**PE O-16:0_22:4**

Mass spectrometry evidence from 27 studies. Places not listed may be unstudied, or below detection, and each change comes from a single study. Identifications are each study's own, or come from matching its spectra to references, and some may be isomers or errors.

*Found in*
blood plasma (Homo sapiens) — 3 studies
blood plasma (Mus musculus) — 3 studies
MIA PaCa-2 cells (Homo sapiens) — 2 studies
basal ganglia (Mus musculus) — 2 studies
cerebellum (Mus musculus) — 2 studies
cerebral cortex (Mus musculus) — 2 studies
hippocampus (Mus musculus) — 2 studies
hypothalamus (Mus musculus) — 2 studies
medulla (Mus musculus) — 2 studies
midbrain (Mus musculus) — 2 studies
olfactory bulb (Mus musculus) — 2 studies
pons (Mus musculus) — 2 studies
thalamus (Mus musculus) — 2 studies
liver (Mus musculus) — 2 studies
tongue (Homo sapiens) — 1 study
subcutaneous adipose tissue (Homo sapiens) — 1 study
visceral adipose tissue (Homo sapiens) — 1 study
U2OS cells (Homo sapiens) — 1 study
MCF-7 cells (Homo sapiens) — 1 study
A549 cells (Homo sapiens) — 1 study
PANC-1 cells (Homo sapiens) — 1 study
HT-1080 cells (Homo sapiens) — 1 study
adrenal gland (Mus musculus) — 1 study
testis (Mus musculus) — 1 study
heart (Mus musculus) — 1 study
bone marrow-derived macrophages (Mus musculus) — 1 study
heart ventricle (Mus musculus) — 1 study
CD8+ T cells (Mus musculus) — 1 study
spleen (Myotis lucifugus) — 1 study
spleen (Myotis lucifugus with Pseudogymnoascus destructans) — 1 study
white adipose tissue (Myotis lucifugus) — 1 study
blood serum (Rattus norvegicus) — 1 study
lung (Rattus norvegicus) — 1 study

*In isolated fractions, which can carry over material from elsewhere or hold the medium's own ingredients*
skeletal muscle, mitochondria (Homo sapiens) — 1 study
kidney cortex, mitochondria (Rattus norvegicus) — 1 study

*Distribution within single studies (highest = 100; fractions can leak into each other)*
Mus musculus: hypothalamus 100, basal ganglia 54, midbrain 48, hippocampus 47, down to cerebellum 16

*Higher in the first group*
alkylglycerol diet vs standard chow, in dilated cardiomyopathy — blood plasma of 26-week-old female mice — 2.9x (n=7)
alkylglycerol diet vs standard chow, in non-transgenic mice — blood plasma of 26-week-old female mice — 3x (n=11)
alkylglycerol diet vs standard chow, in dilated cardiomyopathy — blood plasma of 26-week-old male mice — 2.8x (n=8)
acetylated LDL preload vs untreated — bone marrow-derived macrophages from male C57BL/6J mice — 1.9x (n=4)
TLR7 ligand (48 h) vs untreated — bone marrow-derived macrophages from male C57BL/6J mice — 1.5x (n=4)
TLR7 ligand (48 h) vs untreated — bone marrow-derived macrophages differentiated in culture from C57BL/6J mice — 1.6x (n=4)
TLR3 ligand (48 h) vs untreated, TRIF knockout — bone marrow-derived macrophages from C57BL/6J mice — 2x (n=4)
interferon-beta vs untreated — bone marrow-derived macrophages from C57BL/6J mice, wild-type — 1.9x (n=4)
interferon-gamma vs untreated — bone marrow-derived macrophages from C57BL/6J mice, wild-type — 1.6x (n=4)
TLR4 ligand vs untreated — bone marrow-derived macrophages from C57BL/6J mice, wild-type — 1.7x (n=4)
TLR4 ligand plus interferon-gamma vs untreated — bone marrow-derived macrophages from C57BL/6J mice, wild-type — 2.3x (n=4)
phosphoethanolamine (1 day) vs control medium — activated OT-I CD8+ T cells from mice expanded in culture — 2.3x (n=5)
phosphoethanolamine (5 days) vs control medium — activated OT-I CD8+ T cells from mice expanded in culture — 1.8x (n=5)
alkylglycerol diet vs standard chow, in dilated cardiomyopathy — ventricles of 26-week-old female mice — 5.4x (n=7)
alkylglycerol diet vs standard chow, in non-transgenic mice — ventricles of 26-week-old female mice — 8.9x (n=11)
dilated cardiomyopathy vs non-transgenic, both on standard chow — ventricles of 26-week-old male mice — 1.5x (n=7)
alkylglycerol diet vs standard chow, in dilated cardiomyopathy — ventricles of 26-week-old male mice — 5.2x (n=8)
alkylglycerol diet vs standard chow, in non-transgenic mice — ventricles of 26-week-old male mice — 8.8x (n=7)
dimerizer (24 h) vs untreated — human U2OS osteosarcoma cells expressing Dmr-PERK — 2.4x (n=3)

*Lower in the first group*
doxycycline vs no doxycycline, full-length NRF2 construct — human A549 lung cancer cells with doxycycline-inducible NRF2 shRNA and rescue construct — 1.6x (n=4)
full-length NRF2 vs luciferase construct, both with doxycycline — human A549 lung cancer cells with doxycycline-inducible NRF2 shRNA and rescue construct — 1.6x (n=4)
Fads2 knockout vs wild type — adrenal gland of 8-10 week old male C57BL/6J mice — 6.1x (n=3)
TLR4 ligand (48 h) vs no ligand, both preloaded with acetylated LDL — bone marrow-derived macrophages from male C57BL/6J mice — 2.9x (n=4)
Fads2 knockout vs wild type — testis of 8-10 week old male C57BL/6J mice — 4.3x (n=3)

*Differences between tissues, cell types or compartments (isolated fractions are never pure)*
cerebellum vs cerebral cortex, both 16 weeks old — Mus musculus — 4.3x lower (n=16)
cerebellum vs cerebral cortex — brain regions of 92-week-old wild-type C57BL/6N mice — 2.9x lower (n=16)